Title: egg-1 (LDL receptor repeat-containing protein egg-1), Caenorhabditis elegans

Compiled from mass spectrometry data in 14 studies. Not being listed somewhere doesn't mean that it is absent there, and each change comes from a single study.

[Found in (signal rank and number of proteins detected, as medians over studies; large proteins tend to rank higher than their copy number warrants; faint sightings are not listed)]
- young adult; no. 2200 of 5400 (1 study)
- whole animal; no. 2400 of 5500 (2 studies, 1600 to 3300)
- whole body; no. 2400 of 5100 (4 studies, 1900 to 3100)
- gonad; no. 1900 of 2700 (1 study)
- whole organism; no. 2300 of 3700 (4 studies, 2200 to 2500)
- gravid adult; no. 2300 of 3400 (1 study)

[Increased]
- whole adult C. elegans worms | day 5 vs day 1 of adulthood, wild type | 2-fold (n=4)
- whole adult C. elegans worms | day 15 vs day 1 of adulthood, wild type | 2.8-fold (n=4)
- whole adult Caenorhabditis elegans worms fed E. coli HT115 | adult day 12 vs adult day 2, both control RNAi | 1.6-fold (n=5)
- young adult Caenorhabditis elegans worms | vhl-1(ok161) mutant vs wild type | 3.4-fold (n=3)
- 1-day-old adult Caenorhabditis elegans wild-type worms | cisplatin (300 ug/ml, 6 h) vs untreated | 1.8-fold (n=4)